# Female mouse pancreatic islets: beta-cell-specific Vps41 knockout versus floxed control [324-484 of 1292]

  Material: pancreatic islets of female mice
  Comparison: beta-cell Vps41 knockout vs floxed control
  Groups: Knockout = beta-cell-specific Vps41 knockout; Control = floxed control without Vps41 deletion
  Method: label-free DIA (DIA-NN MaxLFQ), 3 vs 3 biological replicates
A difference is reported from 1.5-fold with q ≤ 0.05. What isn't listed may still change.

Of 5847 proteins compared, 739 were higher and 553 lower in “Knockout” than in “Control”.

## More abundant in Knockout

| gene name | accession | protein | factor | replicates agreeing |
| --- | --- | --- | --- | --- |
| Jmjd7 | P0C872 | Bifunctional peptidase and (3S)-lysyl hydroxylase Jmjd7 | 3× | 3/3 |
| Gucy1a1 | Q9ERL9 | Guanylate cyclase soluble subunit alpha-1 | 3× | 3/3 |
| Lgals9 | O08573 | Galectin-9 | 3× | 3/3 |
| Tmem59 | Q9QY73 | Transmembrane protein 59 | 2.9× | 3/3 |
| Anxa2 | P07356 | Annexin A2 | 2.9× | 3/3 |
| Qki | Q9QYS9 | KH domain-containing RNA-binding protein QKI | 2.9× | 3/3 |
| Plaat3 | Q8R3U1 | Phospholipase A and acyltransferase 3 | 2.9× | 3/3 |
| Akap12 | Q9WTQ5 | A-kinase anchor protein 12 | 2.9× | 3/3 |
| Ifi30 | Q9ESY9 | Gamma-interferon-inducible lysosomal thiol reductase | 2.9× | 3/3 |
| Arhgef28 | P97433 | Rho guanine nucleotide exchange factor 28 | 2.9× | 3/3 |
| Fcgrt | Q61559 | IgG receptor FcRn large subunit p51 | 2.9× | 3/3 |
| Tmem50b | Q9D1X9 | Transmembrane protein 50B | 2.9× | 3/3 |
| Lamp1 | P11438 | Lysosome-associated membrane glycoprotein 1 | 2.9× | 3/3 |
| Tcirg1 | Q9JHF5 | V-type proton ATPase subunit a | 2.9× | 3/3 |
| Amdhd2 | Q8JZV7 | N-acetylglucosamine-6-phosphate deacetylase | 2.8× | 3/3 |
| Tbc1d4 | Q8BYJ6 | TBC1 domain family member 4 | 2.8× | 3/3 |
| Sppl2a | Q9JJF9 | Signal peptide peptidase-like 2A | 2.8× | 3/3 |
| Tfrc | Q62351 | Transferrin receptor protein 1 | 2.8× | 3/3 |
| Mcoln1 | Q99J21 | Mucolipin-1 | 2.8× | 3/3 |
| Nedd1 | P33215 | Protein NEDD1 | 2.8× | 3/3 |
| Arl8a/Arl8b | Q8VEH3 | ADP-ribosylation factor-like protein 8A | 2.8× | 3/3 |
| Abcd1 | P48410 | ATP-binding cassette sub-family D member 1 | 2.8× | 3/3 |
| Mreg | Q6NVG5 | Melanoregulin | 2.8× | 3/3 |
| Mfge8 | P21956 | Lactadherin | 2.8× | 3/3 |
| Nrip2 | Q9JHR9 | Nuclear receptor-interacting protein 2 | 2.8× | 3/3 |
| Sh3bgrl2 | Q8BG73 | SH3 domain-binding glutamic acid-rich-like protein 2 | 2.8× | 3/3 |
| Galk1 | Q9R0N0 | Galactokinase | 2.8× | 3/3 |
| Pamr1 | Q8BU25 | Inactive serine protease PAMR1 | 2.8× | 3/3 |
| Fabp5 | Q05816 | Fatty acid-binding protein 5 | 2.8× | 3/3 |
| Synpr | Q8BGN8 | Synaptoporin | 2.7× | 3/3 |
| Pex1 | Q5BL07 | Peroxisomal ATPase PEX1 | 2.7× | 3/3 |
| Rmc1 | Q8VC42 | Regulator of MON1-CCZ1 complex | 2.7× | 3/3 |
| Clcn7 | O70496 | H(+)/Cl(-) exchange transporter 7 | 2.7× | 3/3 |
| Atg4a | Q8C9S8 | Cysteine protease ATG4A | 2.7× | 3/3 |
| Nfkb2 | Q9WTK5 | Nuclear factor NF-kappa-B p100 subunit | 2.7× | 3/3 |
| Lrp1 | Q91ZX7 | Prolow-density lipoprotein receptor-related protein 1 | 2.7× | 3/3 |
| Slc35f6 | Q8VE96 | Solute carrier family 35 member F6 | 2.7× | 3/3 |
| Smcr8 | Q3UMB5 | Guanine nucleotide exchange protein SMCR8 | 2.7× | 3/3 |
| Keap1 | Q9Z2X8 | Kelch-like ECH-associated protein 1 | 2.7× | 3/3 |
| Tbc1d24 | Q3UUG6 | TBC1 domain family member 24 | 2.7× | 3/3 |
| Glipr2 | Q9CYL5 | Golgi-associated plant pathogenesis-related protein 1 | 2.7× | 3/3 |
| Scpep1 | Q920A5 | Retinoid-inducible serine carboxypeptidase | 2.6× | 3/3 |
| Cyp51a1 | Q8K0C4 | Lanosterol 14-alpha demethylase | 2.6× | 3/3 |
| Daglb | Q91WC9 | Diacylglycerol lipase-beta | 2.6× | 3/3 |
| Flcn | Q8QZS3 | Folliculin | 2.6× | 3/3 |
| Susd2 | Q9DBX3 | Sushi domain-containing protein 2 | 2.6× | 3/3 |
| Mt-Cyb | P00158 | Cytochrome b | 2.6× | 3/3 |
| Serinc3 | Q9QZI9 | Serine incorporator 3 | 2.6× | 3/3 |
| Kank2 | Q8BX02 | KN motif and ankyrin repeat domain-containing protein 2 | 2.6× | 3/3 |
| Dmd | P11531 | Dystrophin | 2.6× | 3/3 |
| Psat1 | Q99K85 | Phosphoserine aminotransferase | 2.6× | 3/3 |
| Spint2 | Q9WU03 | Kunitz-type protease inhibitor 2 | 2.6× | 3/3 |
| Dpysl3 | Q62188 | Dihydropyrimidinase-related protein 3 | 2.6× | 3/3 |
| Ppp1r12b | Q8BG95 | Protein phosphatase 1 regulatory subunit 12B | 2.6× | 3/3 |
| Aoc3 | O70423 | Amine oxidase [copper-containing] 3 | 2.6× | 3/3 |
| Spg11 | Q3UHA3 | Spatacsin | 2.6× | 3/3 |
| Chm | Q9QXG2 | Rab proteins geranylgeranyltransferase component A 1 | 2.6× | 3/3 |
| Tgfb1i1 | Q62219 | Transforming growth factor beta-1-induced transcript 1 protein | 2.6× | 3/3 |
| Wdr45 | Q91VM3 | WD repeat domain phosphoinositide-interacting protein 4 | 2.6× | 3/3 |
| Myl9 | Q9CQ19 | Myosin regulatory light polypeptide 9 | 2.5× | 3/3 |
| Phaf1 | Q922R1 | Phagosome assembly factor 1 | 2.5× | 3/3 |
| Swap70 | Q6A028 | Switch-associated protein 70 | 2.5× | 3/3 |
| Bag3 | Q9JLV1 | BAG family molecular chaperone regulator 3 | 2.5× | 3/3 |
| Calu | O35887 | Calumenin | 2.5× | 3/3 |
| Slc41a3 | Q921R8 | Solute carrier family 41 member 3 | 2.5× | 3/3 |
| Shank3 | Q4ACU6 | SH3 and multiple ankyrin repeat domains protein 3 | 2.5× | 3/3 |
| Rab43 | Q8CG50 | Ras-related protein Rab-43 | 2.5× | 3/3 |
| Acsf2 | Q8VCW8 | Medium-chain acyl-CoA ligase ACSF2, mitochondrial | 2.5× | 3/3 |
| Lmcd1 | Q8VEE1 | LIM and cysteine-rich domains protein 1 | 2.5× | 3/3 |
| Syngr1 | O55100 | Synaptogyrin-1 | 2.5× | 3/3 |
| Ephx1 | Q9D379 | Epoxide hydrolase 1 | 2.5× | 3/3 |
| Tep1 | P97499 | Telomerase protein component 1 | 2.5× | 3/3 |
| Cgrrf1 | Q8BMJ7 | Cell growth regulator with RING finger domain protein 1 | 2.5× | 3/3 |
| Pip4p1 | Q3TWL2 | Type 1 phosphatidylinositol 4,5-bisphosphate 4-phosphatase | 2.5× | 3/3 |
| Map3k5 | O35099 | Mitogen-activated protein kinase kinase kinase 5 | 2.5× | 3/3 |
| Gnb4 | P29387 | Guanine nucleotide-binding protein subunit beta-4 | 2.5× | 3/3 |
| Mylk | Q6PDN3 | Myosin light chain kinase, smooth muscle | 2.4× | 3/3 |
| Tgm2 | P21981 | Protein-glutamine gamma-glutamyltransferase 2 | 2.4× | 3/3 |
| Fhod1 | Q6P9Q4 | FH1/FH2 domain-containing protein 1 | 2.4× | 3/3 |
| Fhl1 | P97447 | Four and a half LIM domains protein 1 | 2.4× | 3/3 |
| Ahnak | E9Q616 | AHNAK nucleoprotein (desmoyokin) | 2.4× | 3/3 |

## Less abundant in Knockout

| gene | protein id | protein name | factor | replicates agreeing |
| --- | --- | --- | --- | --- |
| Isoc1 | Q91V64 | Isochorismatase domain-containing protein 1 | 2× | 3/3 |
| Coa7 | Q921H9 | Cytochrome c oxidase assembly factor 7 | 2× | 3/3 |
| Cggbp1 | Q8BHG9 | CGG triplet repeat-binding protein 1 | 2× | 3/3 |
| Ctcf | Q61164 | Transcriptional repressor CTCF | 2× | 3/3 |
| Rab3b | Q9CZT8 | Ras-related protein Rab-3B | 2× | 3/3 |
| Ep300 | B2RWS6 | Histone acetyltransferase p300 | 2× | 3/3 |
| Ror2 | Q9Z138 | Tyrosine-protein kinase transmembrane receptor ROR2 | 2× | 3/3 |
| Terf2ip | Q91VL8 | Telomeric repeat-binding factor 2-interacting protein 1 | 2× | 3/3 |
| Ccdc127 | Q3TC33 | Coiled-coil domain-containing protein 127 | 2× | 3/3 |
| Dhodh | O35435 | Dihydroorotate dehydrogenase (quinone), mitochondrial | 2× | 3/3 |
| Ndufaf6 | A2AIL4 | NADH dehydrogenase (ubiquinone) complex I, assembly factor 6 | 2× | 3/3 |
| Ints11 | Q9CWS4 | Integrator complex subunit 11 | 2× | 3/3 |
| Zc3h11a | Q6NZF1 | Zinc finger CCCH domain-containing protein 11A | 2× | 3/3 |
| Rpl22l1 | Q9D7S7 | Ribosomal protein eL22-like 1 | 2× | 3/3 |
| Cmbl | Q8R1G2 | Carboxymethylenebutenolidase homolog | 1.9× | 3/3 |
| Plpp5 | Q3UMZ3 | Phospholipid phosphatase 5 | 1.9× | 3/3 |
| Dimt1 | Q9D0D4 | Dimethyladenosine transferase | 1.9× | 3/3 |
| Oaf | Q8QZR4 | Out at first protein homolog | 1.9× | 3/3 |
| Rnf2 | Q9CQJ4 | E3 ubiquitin-protein ligase RING2 | 1.9× | 3/3 |
| Slc35d3 | Q8BGF8 | Solute carrier family 35 member D3 | 1.9× | 3/3 |
| Dbr1 | Q923B1 | Lariat debranching enzyme | 1.9× | 3/3 |
| Pqbp1 | Q91VJ5 | Polyglutamine-binding protein 1 | 1.9× | 3/3 |
| Psip1 | Q99JF8 | PC4 and SFRS1-interacting protein | 1.9× | 3/3 |
| Xrcc6 | P23475 | X-ray repair cross-complementing protein 6 | 1.9× | 3/3 |
| Phip | Q8VDD9 | PH-interacting protein | 1.9× | 3/3 |
| Golga3 | P55937 | Golgin subfamily A member 3 | 1.9× | 3/3 |
| Hepacam2 | Q4VAH7 | HEPACAM family member 2 | 1.9× | 3/3 |
| Pcsk1 | P63239 | Neuroendocrine convertase 1 | 1.9× | 3/3 |
| Plrg1 | Q922V4 | Pleiotropic regulator 1 | 1.9× | 3/3 |
| Clstn1 | Q9EPL2 | Calsyntenin-1 | 1.9× | 3/3 |
| Abitram | Q80ZQ9 | Protein Abitram | 1.9× | 3/3 |
| Fkbp9 | Q9Z247 | Peptidyl-prolyl cis-trans isomerase FKBP9 | 1.9× | 3/3 |
| Xrcc5 | P27641 | X-ray repair cross-complementing protein 5 | 1.9× | 3/3 |
| Wapl | Q65Z40 | Wings apart-like protein homolog | 1.9× | 3/3 |
| Nck2 | O55033 | Cytoplasmic protein NCK2 | 1.9× | 3/3 |
| Otud6b | Q8K2H2 | Deubiquitinase OTUD6B | 1.9× | 3/3 |
| Gng12 | Q9DAS9 | Guanine nucleotide-binding protein G(I)/G(S)/G(O) subunit gamma-12 | 1.9× | 3/3 |
| Pop1 | Q8K205 | Processing of 1, ribonuclease P/MRP family, (S. cerevisiae) | 1.9× | 3/3 |
| Smpd1 | Q04519 | Sphingomyelin phosphodiesterase | 1.9× | 3/3 |
| Cdkn2aip | Q8BI72 | CDKN2A-interacting protein | 1.9× | 3/3 |
| Eloa | Q8CB77 | Elongin-A | 1.9× | 3/3 |
| Cwc15 | Q9JHS9 | Spliceosome-associated protein CWC15 homolog | 1.9× | 3/3 |
| Nvl | Q9DBY8 | Nuclear valosin-containing protein-like | 1.9× | 3/3 |
| Map2 | P20357 | Microtubule-associated protein 2 | 1.9× | 3/3 |
| Stag2 | O35638 | Cohesin subunit SA-2 | 1.9× | 3/3 |
| Uqcc2 | Q9CQY6 | Ubiquinol-cytochrome c reductase complex assembly factor 2 | 1.9× | 3/3 |
| Kdm1a | Q6ZQ88 | Lysine-specific histone demethylase 1A | 1.8× | 3/3 |
| Zbtb7a | O88939 | Zinc finger and BTB domain-containing protein 7A | 1.8× | 3/3 |
| Mast1 | Q9R1L5 | Microtubule-associated serine/threonine-protein kinase 1 | 1.8× | 3/3 |
| Rbm42 | Q91V81 | RNA-binding protein 42 | 1.8× | 3/3 |
| Ccm2 | Q8K2Y9 | Cerebral cavernous malformations protein 2 homolog | 1.8× | 3/3 |
| Thoc1 | Q8R3N6 | THO complex subunit 1 | 1.8× | 3/3 |
| Rnf20 | Q5DTM8 | E3 ubiquitin-protein ligase BRE1A | 1.8× | 3/3 |
| Slc9a7 | Q8BLV3 | Sodium/hydrogen exchanger 7 | 1.8× | 3/3 |
| Ebna1bp2 | Q9D903 | Probable rRNA-processing protein EBP2 | 1.8× | 3/3 |
| Gpd2 | Q64521 | Glycerol-3-phosphate dehydrogenase, mitochondrial | 1.8× | 3/3 |
| Arb2a | Q3TNH5 | Cotranscriptional regulator ARB2A | 1.8× | 3/3 |
| Cwc27 | Q3TKY6 | Spliceosome-associated protein CWC27 homolog | 1.8× | 3/3 |
| Thoc5 | Q8BKT7 | THO complex subunit 5 homolog | 1.8× | 3/3 |
| Sqor | Q9R112 | Sulfide:quinone oxidoreductase, mitochondrial | 1.8× | 3/3 |
| Rimbp2 | Q80U40 | RIMS-binding protein 2 | 1.8× | 3/3 |
| Dcaf1 | Q80TR8 | DDB1- and CUL4-associated factor 1 | 1.8× | 3/3 |
| Lrrfip1 | Q3UZ39 | Leucine-rich repeat flightless-interacting protein 1 | 1.8× | 3/3 |
| Luc7l | Q9CYI4 | Putative RNA-binding protein Luc7-like 1 | 1.8× | 3/3 |
| Ints6 | Q6PCM2 | Integrator complex subunit 6 | 1.8× | 3/3 |
| Scrib | Q80U72 | Protein scribble homolog | 1.8× | 3/3 |
| Thbs3 | Q05895 | Thrombospondin-3 | 1.8× | 3/3 |
| Ccdc12 | Q8R344 | Coiled-coil domain-containing protein 12 | 1.8× | 3/3 |
| Map7 | O88735 | Ensconsin | 1.8× | 3/3 |
| Pacsin1 | Q61644 | Protein kinase C and casein kinase substrate in neurons protein 1 | 1.8× | 3/3 |
| Dennd2d | Q91VV4 | DENN domain-containing protein 2D | 1.8× | 3/3 |
| Parn | Q8VDG3 | Poly(A)-specific ribonuclease PARN | 1.8× | 3/3 |
| Raver1 | Q9CW46 | Ribonucleoprotein PTB-binding 1 | 1.8× | 3/3 |
| Fau | P62862 | Ubiquitin-like FUBI-ribosomal protein eS30 fusion protein | 1.8× | 3/3 |
| Rbm26 | Q6NZN0 | RNA-binding protein 26 | 1.8× | 3/3 |
| Bud31 | Q6PGH1 | Protein BUD31 homolog | 1.8× | 3/3 |
| Ankib1 | Q6ZPS6 | Ankyrin repeat and IBR domain-containing protein 1 | 1.8× | 3/3 |
| Edc3 | Q8K2D3 | Enhancer of mRNA-decapping protein 3 | 1.8× | 3/3 |
| Tmpo | Q61033 | Lamina-associated polypeptide 2, isoforms alpha/zeta | 1.8× | 3/3 |
| Anp32e | P97822 | Acidic leucine-rich nuclear phosphoprotein 32 family member E | 1.8× | 3/3 |